Transmembrane 9 superfamily member (B7Z6C9) in Homo sapiens

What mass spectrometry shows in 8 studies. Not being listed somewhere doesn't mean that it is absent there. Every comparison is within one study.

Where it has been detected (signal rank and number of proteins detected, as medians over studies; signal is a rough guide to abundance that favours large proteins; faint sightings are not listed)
gingival fibroblasts (Homo sapiens with Human alphaherpesvirus 1)  #1200 of 5200 (1 study)
craniopharyngioma  #1200 of 5300 (1 study)
coronary artery smooth muscle cells  #2300 of 3600 (2 studies, 2000 to 2500)
HMC3 cells  #3600 of 8200 (1 study)
LM2 cells  #3600 of 7400 (1 study)
T2 cells  #3200 of 4700 (1 study)
breast  #4600 of 7300 (1 study)

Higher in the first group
triple-negative breast tumor vs matched adjacent non-tumor tissue — surgically resected breast tissue from patients with triple-negative breast cancer — 1.6× (n=9)